**rny (Ribonuclease Y), Flavobacterium johnsoniae [A5FNQ7]**

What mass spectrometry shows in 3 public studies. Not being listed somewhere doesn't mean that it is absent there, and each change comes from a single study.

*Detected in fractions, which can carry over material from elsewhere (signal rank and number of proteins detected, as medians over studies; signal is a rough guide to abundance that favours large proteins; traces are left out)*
  cultured cells, membranes — #96 of 1700 (2 studies, 34 to 160)
  cultured cells, soluble fraction — #130 of 2400 (1 study)
  cultured cells, outer membrane — #340 of 1800 (1 study)